Rattus norvegicus Pdzd11, PDZ domain containing 11 [A0A8I6A9Z8]

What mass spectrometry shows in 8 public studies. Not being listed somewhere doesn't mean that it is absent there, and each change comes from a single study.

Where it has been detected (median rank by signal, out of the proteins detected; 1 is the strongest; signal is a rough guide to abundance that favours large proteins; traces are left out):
* kidney tubules | #2300 of 5900 (1 study)
* glomerulus | #2500 of 6200 (1 study)
* kidney | #2600 of 6500 (2 studies, 2500 to 2800)
* hippocampus | #3500 of 6800 (2 studies, 2800 to 4200)
* frontal cortex | #3800 of 6700 (1 study)
* neurointermediate lobe of pituitary | #4600 of 7800 (1 study)
* INS-1E cells | #5500 of 10000 (1 study)

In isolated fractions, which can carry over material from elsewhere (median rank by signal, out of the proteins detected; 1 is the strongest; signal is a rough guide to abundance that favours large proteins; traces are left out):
* INS-1E cells, nucleus | #2000 of 9300 (1 study)

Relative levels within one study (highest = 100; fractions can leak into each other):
* fractions of INS-1E cells: nucleus 100, whole 17, cytoplasm 12, membranes 11

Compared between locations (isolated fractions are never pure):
* Rattus norvegicus INS-1E cells; cytoplasm vs total lysate: 1.5x lower (n=3)
* Rattus norvegicus INS-1E cells; membrane fraction vs total lysate: 1.7x lower (n=3)
* Rattus norvegicus INS-1E cells; nucleus vs total lysate: 5.8x higher (n=3)
* Rattus norvegicus; lung vs kidney: quantified only in kidney (n=4)
* Rattus norvegicus; testis vs kidney: 7.6x lower (n=4)